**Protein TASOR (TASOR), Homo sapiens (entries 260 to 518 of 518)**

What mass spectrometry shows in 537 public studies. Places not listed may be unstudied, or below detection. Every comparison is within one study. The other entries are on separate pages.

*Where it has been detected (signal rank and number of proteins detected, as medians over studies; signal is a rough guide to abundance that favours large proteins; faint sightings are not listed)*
- pelvis bone marrow | #3100 of 5500 (1 study)
- A549-ACE2 cells | #3300 of 6000 (2 studies, 2900 to 3600)
- granulosa cells | #3100 of 5200 (2 studies, 3000 to 3100)
- soleus muscle | #3200 of 5800 (1 study)
- BJ-5ta cells | #3400 of 6400 (1 study)
- GP2d cells | #3400 of 6200 (1 study)
- breast tumor | #2900 of 4600 (1 study)
- SET-2 cells | #3300 of 5900 (1 study)
- iPSC-derived cardiomyocytes | #4500 of 11000 (1 study)
- Panc 10.05 cells | #3200 of 5500 (1 study)
- colorectal cancer organoids | #3400 of 6300 (2 studies, 2800 to 4000)
- U251 cells | #3500 of 6600 (2 studies, 2400 to 4600)
- KCNR cells | #4000 of 8700 (1 study)
- fibroblasts (Homo sapiens with human cytomegalovirus) | #3500 of 6600 (1 study)
- pancreatic cancer cells | #3400 of 6300 (3 studies, 570 to 3600)
- A549-ACE2 cells (Homo sapiens with Severe acute respiratory syndrome coronavirus 2) | #3400 of 6000 (2 studies, 3100 to 3700)
- AML cells | #3400 of 6000 (3 studies, 1400 to 4000)
- T-REx-293 cells | #4100 of 8900 (1 study)
- PEO1 cells | #3500 of 6300 (1 study)
- HFFF2 cells (Homo sapiens with Human betaherpesvirus 5) | #3600 of 6800 (1 study)
- neural progenitor cells | #3800 of 7300 (3 studies, 3700 to 4800)
- MFM223 and MDA-MB-231 cells | #3700 of 6900 (1 study)
- tumor | #3500 of 6200 (1 study)
- KM12C cells | #3700 of 6800 (1 study)
- CD4+ CAR-T cells | #3200 of 5100 (1 study)
- VL-17A cells | #3500 of 6100 (1 study)
- pancreatic tumor | #4100 of 8200 (2 studies, 3400 to 4700)
- HFFF2 cells | #3700 of 6700 (1 study)
- HK-2 cells (Homo sapiens with Severe acute respiratory syndrome coronavirus 2) | #3000 of 4300 (1 study)
- KM12SM cells | #3700 of 6700 (1 study)
- HT-29 cells | #4100 of 8300 (4 studies, 2000 to 4700)
- EBC-1 cells | #3800 of 7100 (1 study)
- skull bone marrow | #3000 of 4300 (1 study)
- mobilized peripheral blood CD34+ cells | #4100 of 8300 (1 study)
- retinal pigment epithelium | #3900 of 7100 (1 study)
- JeKo-1 cells | #3400 of 5500 (1 study)
- ES-2 cells | #3200 of 4800 (1 study)
- HMC3 cells | #4200 of 8100 (2 studies, 3700 to 4600)
- kidney tubules | #3300 of 5000 (1 study)
- CaOV3 cells | #3300 of 5000 (1 study)
- mesangial cells | #3900 of 6800 (1 study)
- glioma stem cells | #4300 of 8500 (2 studies, 2900 to 5700)
- midbrain organoids | #3800 of 6300 (1 study)
- MV4-11 cells | #4000 of 7000 (4 studies, 1800 to 4500)
- MCF10A cells | #4000 of 7200 (5 studies, 2200 to 4600)
- LS174T cells | #3700 of 6000 (1 study)
- induced pluripotent stem cells | #4200 of 7800 (10 studies, middle half 3100 to 4600)
- OVSAHO cells | #3400 of 5000 (1 study)
- left ventricle | #3400 of 5000 (1 study)
- leukemic stem/progenitor cells | #4300 of 7800 (1 study)
- DU145 cells | #3800 of 6200 (2 studies)
- SK-N-BE(2) cells (Homo sapiens with Human alphaherpesvirus 3) | #3600 of 5600 (1 study)
- LNCaP cells | #4300 of 7600 (2 studies, 3500 to 5100)
- iPSC-derived myoblasts | #3700 of 5700 (1 study)
- HMy2.C1R cells | #4300 of 7700 (1 study)
- blastocyst | #3800 of 5800 (1 study)
- PANC-1 cells | #4500 of 8400 (3 studies, 2700 to 4800)
- KM12 cells | #4100 of 6700 (1 study)
- SK-MEL-147 cells | #4500 of 8000 (1 study)
- iPSC-derived endothelial cells | #4200 of 6700 (1 study)
- skin tumor | #4100 of 6500 (1 study)
- PNT1A cells | #3700 of 5300 (1 study)
- neural stem cells | #4700 of 8400 (2 studies, 4000 to 5300)
- A375R cells | #3900 of 5600 (1 study)
- A549-ACE2 cells (Homo sapiens with Severe acute respiratory syndrome-related coronavirus) | #3900 of 5700 (1 study)
- dermal fibroblasts | #4200 of 6400 (3 studies, 4000 to 5300)
- glioblastoma cells | #4800 of 8700 (2 studies, 2700 to 7000)
- EGI-1 cells | #4000 of 5800 (1 study)
- Ewing sarcoma xenograft tumors (Homo sapiens with Mus musculus) | #3900 of 5600 (1 study)
- BLM cells | #4600 of 7700 (1 study)
- synovial membrane | #4400 of 7000 (1 study)
- colorectal tumor | #5300 of 10000 (1 study)
- ovarian tumor | #4500 of 7300 (3 studies, 4300 to 4900)
- induced neurons | #4600 of 7600 (3 studies, 2900 to 5000)
- umbilical vein endothelial cells | #4300 of 6500 (1 study)
- liver sinusoidal endothelial cells | #4400 of 6800 (1 study)
- NCI-H292 cells | #4200 of 6000 (1 study)
- pancreas | #4300 of 6200 (1 study)
- HUVEC | #5000 of 8500 (3 studies, 4000 to 5300)
- H441 cells | #4800 of 7700 (2 studies, 4600 to 5000)
- colon organoids | #4700 of 7500 (1 study)
- SaOS-2 cells | #4600 of 7000 (1 study)
- embryoid bodies | #4700 of 7200 (1 study)
- SK-MEL-2 cells | #5000 of 8000 (1 study)
- iPSC-derived macrophages | #5400 of 9100 (1 study)
- Ewing sarcoma cells | #4800 of 7300 (1 study)
- prostate cancer cells | #5600 of 9600 (1 study)
- iPSC-derived dopaminergic neurons | #5400 of 8800 (1 study)
- LPS141 cells | #5200 of 8200 (1 study)
- brain endothelial cells | #5400 of 8500 (1 study)
- liver endothelial cells | #5400 of 8400 (1 study)
- lung endothelial cells | #5500 of 8500 (1 study)
- kidney endothelial cells | #5600 of 8500 (1 study)
- aortic endothelial cells | #5700 of 8600 (1 study)
- blood outgrowth endothelial cells | #5700 of 8300 (1 study)
- cardiac endothelial cells | #5800 of 8400 (1 study)
- head and neck squamous cell carcinoma tumor | #6400 of 9200 (1 study)

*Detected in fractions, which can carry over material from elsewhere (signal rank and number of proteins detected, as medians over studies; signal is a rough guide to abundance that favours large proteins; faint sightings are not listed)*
- RPE1 cells, chromatin | #220 of 4600 (1 study)
- HEK293 cells, chromatin | #360 of 4500 (1 study)
- Huh7 cells, nucleus | #440 of 4200 (1 study)
- HEK293T cells, SEC61b-positive ER membrane vesicles | #300 of 1700 (1 study)
- HEK293 cells, nucleoplasm | #460 of 4000 (1 study)
- fibroblasts, nucleus | #600 of 6600 (1 study)
- fibroblasts, nucleus (Homo sapiens with Murine respirovirus) | #610 of 6600 (1 study)
- MRC-5 cells, membranes | #250 of 870 (1 study)
- U2OS cells, chromatin | #680 of 3600 (2 studies, 530 to 830)
- HEK293 cells, Sarkosyl-soluble fraction | #720 of 3300 (1 study)
- KBM-7 cells, chromatin | #720 of 3200 (1 study)
- foreskin fibroblasts, nucleus | #1000 of 4500 (1 study)
- HEK293T cells, microsomes | #1400 of 5600 (1 study)
- HCT116 cells, nucleus | #1400 of 4700 (1 study)
- HEK293F cells, nucleus | #1500 of 5100 (1 study)

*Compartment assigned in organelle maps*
- nucleus | U2OS cells, HEK293 cells, SGBS preadipocytes, iNeurons
- chromatin | U2OS cells, THP-1 cells

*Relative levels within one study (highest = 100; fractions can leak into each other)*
- MDA-MB-453 cells 100, BT-549 cells 72, HCC1599 cells 64, MDA-MB-231 cells 63, down to MDA-MB-468 cells 55
- MOLM-13 cells 100, OCI-AML2 cells 91, MM1 cells 90, OCI-AML3 cells 89, down to UT-7 cells 4
- Jurkat cells 100, HEK293T cells 97, SK-N-AS cells 51, CAL-33 cells 42
- NCI-H1975 cells 100, NCI-H2030 cells 76, Jurkat cells 66, SK-MEL-147 cells 62, down to LPS141 cells 43
- AsPC-1 cells 100, PANC-1 cells 95, HPAC cells 94, Panc 10.05 cells 63, down to SW1990 cells 6
- fractions of neural stem cells: nucleus 100, whole 41, cytosol 16
- NOMO-1 cells 100, MOLM-16 cells 53, K562 cells 47
- fractions of HEK293T cells: SEC61b-positive ER membrane vesicles 100, whole 34, microsomes 30

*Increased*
- FACS-sorted erythroid cells from in vitro differentiation of human CD34+ hematopoietic stem and progenitor cells | late basophilic stage vs proerythroblast/early basophilic stage | 2.6-fold (n=4)
- human FreeStyle 293-F (HEK293) suspension cells | AAV5 triple transfection (72 h) vs mock transfection | 2.3-fold (n=3)
- human HEK293T cells | cPDS vs untreated | 1.5-fold (n=5)
- human HFF-1 foreskin fibroblasts | HCMV infection (72 h) vs mock, in ZAP knockout cells | 1.5-fold (n=4)
- human K029A melanoma cells | chronic BRAF-inhibitor resistant vs parental, both DMSO-treated | 1.7-fold (n=3)
- human K562 cells with SNORD127 gene inactivated | PMA vs untreated, in SNORD127-inactivated cells | 1.7-fold (n=3)
- human LM3 hepatocellular carcinoma cells | MALAT1 knockdown vs negative control | 1.9-fold (n=3)
- human MDA-MB-468 breast cancer cells | CD44 siRNA knockdown vs control | 1.6-fold (n=3)
- human NCI-H510 small cell lung cancer cells with doxycycline-inducible ONECUT2 | ONECUT2 induction with doxycycline vs uninduced | 1.5-fold (n=4)
- human OE33 oesophageal adenocarcinoma cells | radioresistant OE33R vs parental radiosensitive OE33P | 1.8-fold (n=4)
- human PC3 prostate cancer cells vs human RWPE-1 benign prostate epithelial cells | PC3 prostate cancer cells vs benign RWPE-1 cells, both in MEM | 2-fold (n=3)
- human SH-SY5Y neuroblastoma cells | retinoic acid in 10% FBS for 6 days vs undifferentiated | 1.6-fold (n=3)

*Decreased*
- human A375 melanoma cells | CR-1-31-B (10 nM, 36 h) vs DMSO | 1.6-fold (n=4)
- BRAF-inhibitor-resistant human A375R melanoma cells selected with PLX4032 | CR-1-31-B (10 nM, 36 h) vs DMSO | 1.6-fold (n=4)
- 10-week cortical organoids differentiated from human induced pluripotent stem cells vs human induced pluripotent stem cells (UCLiOO017-A-1 line) | cortical organoids (IDMA medium) vs undifferentiated iPSCs | 1.7-fold (n=3)
- human DU145 prostate cancer cells | menadione vs untreated | 1.5-fold (n=4)
- FACS-sorted erythroid cells from in vitro differentiation of human CD34+ hematopoietic stem and progenitor cells | orthochromatic stage vs polychromatophilic stage | 35-fold (n=4)
- human HCT-116 colon cancer cells | CB039 (24 h) vs DMSO | 2-fold (n=4)
- human HCT-116 colon cancer cells | CB093 (24 h) vs DMSO | 1.5-fold (n=4)
- human HCT116 cells | indisulam (24 h) vs DMSO | 1.9-fold (n=6)
- human HEK293 wild-type cells | hypoxia (1% O2, 1 week) vs normoxia (21% O2) | 1.5-fold (n=3)
- human HEK293T cells | cysteine-free medium vs complete medium (24 h) | 1.9-fold (n=4)
- proliferative early-passage human IMR90 lung fibroblasts | DMAG-17 (3 days) vs untreated | 1.7-fold (n=3)
- H9 human embryonic stem cells differentiating into induced neurons by NGN2 induction | day 8 vs day 0 of neuronal differentiation | 1.4-fold (n=2)
- H9 human embryonic stem cells differentiating into induced neurons by NGN2 induction | day 10 vs day 0 of neuronal differentiation | 1.5-fold (n=2)
- human iPSC-derived cells carrying doxycycline-inducible NGN2, cultured feeder-free | day 14 of neuronal induction vs undifferentiated iPSCs | 1.6-fold (n=3)
- human iPSC-derived cardiomyocytes | day 60 vs day 5 of maturation, wild type | 6.7-fold (n=3)
- human iPSC-derived endothelial cells vs human induced pluripotent stem cells | iPSC-derived endothelial cells (day 21) vs undifferentiated iPSCs | 2.7-fold (n=3)
- human KOLF2.1J iPSCs differentiated into neurons in culture | day 10 of neuronal differentiation vs undifferentiated iPSCs | 2.4-fold (n=5)
- human KOLF2.1J iPSCs differentiated into neurons in culture | day 14 of neuronal differentiation vs undifferentiated iPSCs | 4-fold (n=5)
- human KOLF2.1J iPSCs differentiated into neurons in culture | day 21 of neuronal differentiation vs undifferentiated iPSCs | 4.6-fold (n=5)
- human Ff-I01 iPSCs differentiated into hepatocyte-like cells in 2D culture | day 4 of differentiation vs day 0 iPSCs | 1.4-fold (n=2)
- human Ff-I01 iPSCs differentiated into hepatocyte-like cells in 2D culture | day 11 of differentiation vs day 0 iPSCs | 1.3-fold (n=3)
- human Ff-I01 iPSCs differentiated into hepatocyte-like cells in 2D culture | day 13 of differentiation vs day 0 iPSCs | 1.5-fold (n=3)
- human Ff-I01 iPSCs differentiated into hepatocyte-like cells in 2D culture | day 17 of differentiation vs day 0 iPSCs | 1.5-fold (n=2)
- human Ff-I01 iPSCs differentiated into hepatocyte-like cells in 2D culture | day 21 of differentiation vs day 0 iPSCs | 2-fold (n=3)
- human jejunal enteroids derived from adult stem cells | apical-out suspension culture vs Matrigel culture, both in differentiation medium for 6 days | 11-fold (n=4)
- NP-40-soluble proteins of human K562 cells | heat shock (0 h recovery) vs mock shock | 1.8-fold (n=3)
- NP-40-soluble proteins of human K562 cells | heat shock (1 h recovery) vs mock shock | 1.5-fold (n=3)
- immortalized human KM155C25 skeletal muscle satellite cells | differentiation day 4 (96 h) vs proliferating myoblasts (day -1) | 1.3-fold (n=3)
- human LNCaP prostate cancer cells vs human RWPE-1 benign prostate epithelial cells | LNCaP prostate cancer cells vs benign RWPE-1 cells, both in MEM | 1.5-fold (n=3)
- human ReNcell neural stem cells differentiated into neurons | day 8 vs day 0 of neuronal induction, 2D culture | 1.3-fold (n=2)
- human ReNcell neural stem cells differentiated into neurons | day 18 vs day 0 of neuronal induction, 2D culture | 1.6-fold (n=2)
- human RPE1 cells arrested in G1 with palbociclib | palbociclib alone (enlarged) vs palbociclib plus Torin1 for 6 days | 1.3-fold (n=3)
- human SK-N-BE2 neuroblastoma cells | VZV infection (48 h) vs uninfected | 1.6-fold (n=12)
- human SK-N-BE2 neuroblastoma cells expressing Cas9 | MPP8 knockout vs non-targeting control | 7.9-fold (n=3)
- human SKOV3-IP1 ovarian cancer cells | 500 nM decitabine vs untreated | 1.6-fold (n=3)
- tissue-engineered human veins | reconditioning with whole blood vs decellularized | 1.5-fold (n=15)
- human WI-38 fibroblast cells | aging vs control | 2.1-fold

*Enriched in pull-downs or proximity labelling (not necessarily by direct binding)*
- streptavidin pull-downs of biotinylated proteins from human A549 cells expressing BRD9-TurboID vs streptavidin pull-downs of biotinylated proteins from human A549 cells expressing mCherry-TurboID | BRD9-TurboID vs mCherry-TurboID control | 5.3-fold (n=3)
- streptavidin pull-downs of biotinylated proteins from human AD-293 cells transiently expressing BirA* fusions, grown with biotin | BirA*-TLK2 pull-down vs BirA* alone | 5.3-fold (n=9)
- streptavidin BioID pull-downs from human HEK293 T-REx Flp-In cells | BirA*-ALKBH5 pull-down vs BirA* alone | 2-fold (n=3)
- BioID proximity-labeling pull-downs from human Flp-In T-REx 293 cells | BirA-ADAR1 p110 EAA mutant vs BirA-GFP, both interferon alpha 2a treated | quantified only in p110 EAA IFN (n=3)
- streptavidin pull-downs of biotinylated proteins from human HAP1 cells | TurboID-PARP7 pull-down vs parental cells without TurboID | 5.8-fold (n=3)
- anti-HA pull-downs from formaldehyde-crosslinked human HAP1 cells | SRBD1-HA pull-down vs parental cells without HA tag | 4.4-fold (n=4)
- streptavidin pull-downs from human HEK293 cells | EHMT2-BirA*Flag pull-down vs BirA*Flag alone | 9.2-fold (n=3)
- streptavidin pull-downs from human HEK293 cells | tLT330-BirA*Flag pull-down vs BirA*Flag alone | 6.8-fold (n=3)
- streptavidin pull-downs from human HEK-293 cells expressing AP-ubiquitin and BirA constructs | BirA-RAD18 vs BirA control, both UV-exposed with biotin | 2.1-fold (n=3)
- GlcNAz click-chemistry pull-downs from human HEK293T cells | GlcNAz labeling vs no GlcNAz | 6.6-fold (n=3)
- human HEK293T cells, nucleus proximity-labeling samples | BmTyr with Cu labeling vs untransfected | quantified only in BmTyr Cu (n=3)
- streptavidin pull-downs from human HEK293T cells transiently expressing BirA* fusion proteins | HDAC1-BirA* pull-down vs BirA*-NLS | 2.5-fold (n=3)
- streptavidin pull-downs from human HEK293T cells transiently expressing BirA* fusion proteins | BirA*-CoREST1 pull-down vs BirA*-NLS | 2.9-fold (n=3)
- Strep-Tactin pull-downs from human HEK293T whole cell extract | Strep-tagged ubiquitin pull-down vs empty beads | quantified only in Ub wild type (n=3)
- streptavidin pull-downs from human 293T cells expressing TurboID | TurboID-FOXD1 pull-down vs TurboID alone | 6.8-fold (n=3)
- streptavidin pull-downs from human 293T cells expressing TurboID | TurboID-FOXI1 pull-down vs TurboID alone | quantified only in FOXI1 bait (n=3)
- streptavidin pull-downs from human 293T cells expressing TurboID | TurboID-FOXN4 pull-down vs TurboID alone | quantified only in FOXN4 bait (n=3)
- BioID streptavidin pull-downs from human HEK293T cells | TRMT112-BirA* pull-down vs BirA* alone | 2.9-fold (n=5)
- BioID streptavidin pull-downs from human HEK293T cells | TRMT112-BirA* pull-down vs eGFP-BirA* | 2.8-fold (n=5)
- anti-Flag pull-downs from human HEK293T cells | Flag-p62 pull-down vs empty vector pull-down | 6-fold (n=3)
- ChIP pull-downs of crosslinked chromatin from human Jurkat cells | MYB ChIP vs IgG ChIP, both DMSO-treated | 8.7-fold (n=4)
- ChIP pull-downs of crosslinked chromatin from human Jurkat cells | MYB ChIP vs IgG ChIP, both dTAG-treated | 8.5-fold (n=4)
- streptavidin pull-downs after antibody-targeted ProtA-Turbo biotinylation in human MCF7 cells | H3K9me3-targeted ProtA-Turbo vs IgG-targeted control | 2.4-fold (n=3)
- anti-GFP pull-downs from human MDA-MB-231 cells expressing SRSF7-GFP vs anti-GFP pull-downs from human MDA-MB-231 cells expressing GFP | SRSF7-GFP pull-down vs GFP alone, both with DMSO-free untreated cells | 15-fold (n=4)
- anti-GFP pull-downs from human U2OS (FRT) XPC-knockout cells expressing GFP-tagged proteins | XPC-GFP pull-down vs GFP-NLS pull-down, both UV-C irradiated | 4.3-fold (n=4)
- streptavidin pull-downs from human U2OS Flp-In T-REx cells expressing TurboID fusions, induced with tetracycline for 24 h | TurboID-Δ133p53β pull-down vs TurboID alone | 2.5-fold (n=3)
- streptavidin pull-downs after antibody-targeted ProtA-Turbo biotinylation in human U937 cells | H3K9me3-targeted ProtA-Turbo vs IgG-targeted control | 2.1-fold (n=3)

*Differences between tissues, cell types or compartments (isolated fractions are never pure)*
- Homo sapiens CD4+ T cells | nucleus vs cytosol, resting cells | 7.9-fold higher (n=3)
- Homo sapiens cultured cells | nucleus vs cytoplasm in mock-infected cells | quantified only in mock nucleus (n=4)
- Homo sapiens HEK293F cells | nuclear fraction vs cytoplasmic fraction | quantified only in nucleus input (n=4)
- Homo sapiens | HepG2 cells vs PH5CH hepatocytes | 4.7-fold lower (n=3)
- Homo sapiens | HUVECs vs iPSCs | 2.7-fold lower (n=3)
- Homo sapiens | hiPS cells vs HEK293 cells, both carrying inducible KRAB-dCas9 | 3.6-fold lower (n=3)
- human neural stem cells | nucleus vs whole cell input | 2.4-fold higher (n=4)
- human neural stem cells | nucleus vs cytosol | 6-fold higher (n=4)
- Homo sapiens | RKO cells vs iPSCs | 1.4-fold higher (n=3)

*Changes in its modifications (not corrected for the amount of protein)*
- K570 acetylation (Q9UK61): human HAP1 cells | HDAC3 knockout with catalytically inactive HDAC3 vs wild type | 1.9-fold higher (n=3)
- S1103 phosphorylation (Q9UK61): FACS-sorted erythroid cells from in vitro differentiation of human CD34+ hematopoietic stem and progenitor cells | orthochromatic stage vs polychromatophilic stage | 1.7-fold lower (n=4)
- S1103 phosphorylation (Q9UK61): human RPE1 epithelial cells | DYRK1B-SFB overexpression (doxycycline, 36 h) vs DYRK1B control line | 1.4-fold lower (n=2)
- S1103 phosphorylation (Q9UK61): human RPE-1 retinal pigment epithelial cells | kinase-dead DYRK1A(K188R)-SFB vs wild-type DYRK1A-SFB overexpression | 1.3-fold lower (n=4)
- S1139 phosphorylation (Q9UK61): human DLD-1 cells | 10% serum (10 min) vs untreated | 2.4-fold lower (n=4)
- S1193 phosphorylation (Q9UK61): human OVCAR5 ovarian cancer cells | cisplatin for 24 h vs untreated, V5-CT45 cells | 3-fold lower (n=4)
- S1551 phosphorylation (Q9UK61): human HaCaT cells | 10% serum (10 min) vs untreated | 230-fold lower (n=4)
- S1551 phosphorylation (Q9UK61): human OVCAR5 ovarian cancer cells | cisplatin for 24 h vs untreated, V5-CT45 cells | 1.9-fold lower (n=4)
- S1552 phosphorylation (Q9UK61): human OVCAR5 ovarian cancer cells | cisplatin for 24 h vs untreated, V5-CT45 cells | 2.1-fold lower (n=4)
- S262 phosphorylation (Q9UK61): human HMEC-1 microvascular endothelial cells | calcium ionophore-derived EVs (30 min) vs PBS | 2-fold lower (n=3)
- S344 phosphorylation (Q9UK61): human retinal pigment epithelial cells | okadaic acid vs untreated | 1.3-fold higher (n=3)
- S344 phosphorylation (Q9UK61): human skin-derived mast cells cultured from skin | SCF (8 min) vs untreated | 8.5-fold higher (n=3)
- S673 phosphorylation (Q9UK61): human BL-2 Burkitt lymphoma cells | 30 min anti-IgM stimulation vs unstimulated, both with DMSO solvent | 2.3-fold higher (n=2)
- S673 phosphorylation (Q9UK61): human HaCaT cells | 10% serum (10 min) vs untreated | 250-fold higher (n=4)
- S673 phosphorylation (Q9UK61): human Jurkat T cells | activation for 15 min vs unstimulated | 3.1-fold higher (n=3)
- S673 phosphorylation (Q9UK61): human OVCAR5 ovarian cancer cells | cisplatin for 24 h vs untreated, V5 control cells | quantified only in V5 cisplatin 24h (n=4)
- S673 phosphorylation (Q9UK61): human retinal pigment epithelial cells | okadaic acid vs untreated | 3.2-fold higher (n=3)
- S694 phosphorylation (Q9UK61): human BL-2 Burkitt lymphoma cells | 30 min anti-IgM stimulation vs unstimulated, both with DMSO solvent | 2.9-fold higher (n=2)
- S694 phosphorylation (Q9UK61): human OVCAR5 ovarian cancer cells | cisplatin for 24 h vs untreated, V5 control cells | 2.2-fold lower (n=4)
- S694 phosphorylation (Q9UK61): human OVCAR5 ovarian cancer cells | cisplatin for 24 h vs untreated, V5-CT45 cells | 1.9-fold lower (n=4)
- S694 phosphorylation (Q9UK61): human PANC-1 pancreatic carcinoma cells | vvDD-IL2 vaccinia virus infection vs mock | 2.2-fold higher (n=4)
- S694 phosphorylation (Q9UK61): human retinal pigment epithelial cells | USP7 inhibitor (4 h) vs untreated | 1.4-fold higher (n=2)
- S694 phosphorylation (Q9UK61): human retinal pigment epithelial cells | okadaic acid vs untreated | 1.9-fold higher (n=3)
- S694 phosphorylation (Q9UK61): human RPE-1 retinal pigment epithelial cells | kinase-dead DYRK1A(K188R)-SFB vs wild-type DYRK1A-SFB overexpression | 1.6-fold higher (n=4)
- S699 phosphorylation (Q9UK61): human HaCaT cells | 10% serum (10 min) vs untreated | 9.4-fold lower (n=4)
- S699 phosphorylation (Q9UK61): human retinal pigment epithelial cells | USP7 inhibitor (4 h) vs untreated | 1.4-fold higher (n=2)
- S699 phosphorylation (Q9UK61): human retinal pigment epithelial cells | okadaic acid vs untreated | 1.9-fold higher (n=3)
- S699 and/or T701 phosphorylation (Q9UK61): human iPSC-derived alveolar epithelial type 2 cells carrying doxycycline-inducible KRAS G12D | doxycycline-induced KRAS G12D vs vehicle | 1.4-fold higher (n=4)
- S903 phosphorylation (Q9UK61): human retinal pigment epithelial cells | USP7 inhibitor (2 h) vs untreated | 1.5-fold higher (n=3)
- S903 phosphorylation (Q9UK61): human retinal pigment epithelial cells | USP7 inhibitor (4 h) vs untreated | 1.5-fold higher (n=2)
- S903 phosphorylation (Q9UK61): human retinal pigment epithelial cells | okadaic acid vs untreated | 1.5-fold higher (n=3)
- S927 phosphorylation (Q9UK61): human 59M ovarian cancer cells | CT45 siRNA vs control siRNA, untreated | 2.3-fold lower (n=4)
- S927 phosphorylation (Q9UK61): human Jurkat T cells | activation for 6 h vs unstimulated | 2.9-fold higher (n=3)
- S927 phosphorylation (Q9UK61): human MCF7 breast cancer cells | tamoxifen-resistant (TAMR) vs parental, both serum-starved and unstimulated | 4.8-fold lower (n=3)
- S927 phosphorylation (Q9UK61): human OVCAR5 ovarian cancer cells | cisplatin for 24 h vs untreated, V5-CT45 cells | 2.2-fold lower (n=4)
- S927 phosphorylation (Q9UK61): human pluripotent stem cells differentiating into cerebral organoids | 8 days vs 0 min of differentiation | 1.4-fold higher (n=4)
- S945 phosphorylation (Q9UK61): human ML-1 cells | 10% serum (10 min) vs untreated | 17-fold higher (n=4)
- S971 phosphorylation (Q9UK61): human PANC-1 pancreatic carcinoma cells | vvDD-IL2 vaccinia virus infection vs mock | 1.4-fold higher (n=4)
- S971 phosphorylation (Q9UK61): human RPE1 epithelial cells | DYRK1B-SFB overexpression (doxycycline, 36 h) vs DYRK1B control line | 1.3-fold higher (n=2)
- S979 phosphorylation (Q9UK61): human BL-2 Burkitt lymphoma cells | 30 min anti-IgM stimulation vs unstimulated, both with DMSO solvent | 1.5-fold lower (n=2)
- S979 phosphorylation (Q9UK61): human NCI-H358 lung cancer cells | MRTX1257 (24 h) vs DMSO | 1.4-fold higher (n=4)
- S979 phosphorylation (Q9UK61): human OVCAR5 ovarian cancer cells | cisplatin for 24 h vs untreated, V5-CT45 cells | 2.4-fold higher (n=4)
- S979 phosphorylation (Q9UK61): human PANC-1 pancreatic carcinoma cells | vvDD-IL2 vaccinia virus infection vs mock | 1.4-fold lower (n=4)
- S979 phosphorylation (Q9UK61): human RPE1 epithelial cells | DYRK1B-SFB overexpression (doxycycline, 36 h) vs DYRK1B control line | 1.6-fold lower (n=2)
- S979 phosphorylation (Q9UK61): human pluripotent stem cells differentiating into cerebral organoids | 4 days vs 0 min of differentiation | 1.6-fold higher (n=4)
- S979 phosphorylation (Q9UK61): human pluripotent stem cells differentiating into cerebral organoids | 8 days vs 0 min of differentiation | 1.9-fold higher (n=4)
- S979 phosphorylation (Q9UK61): CMAS knockout THP-1 macrophages stimulated with LPS | lipid-tethered Siglec-9 glycopolypeptide vs vehicle, both with LPS for 5 min | 1.8-fold lower (n=3)
- T701 phosphorylation (Q9UK61): human BL-2 Burkitt lymphoma cells | 30 min anti-IgM stimulation vs unstimulated, both with DMSO solvent | 1.9-fold lower (n=2)
- T701 phosphorylation (Q9UK61): human retinal pigment epithelial cells | okadaic acid vs untreated | 1.6-fold higher (n=3)
- T819 phosphorylation (Q9UK61): human BL-2 Burkitt lymphoma cells | 30 min anti-IgM stimulation vs unstimulated, both with DMSO solvent | 2.4-fold lower (n=2)
- Y974 phosphorylation (Q9UK61): human HaCaT cells | 10% serum (10 min) vs untreated | 4.8-fold higher (n=4)
- Y974 phosphorylation (Q9UK61): human ML-1 cells | 10% serum (10 min) vs untreated | 1.8-fold higher (n=4)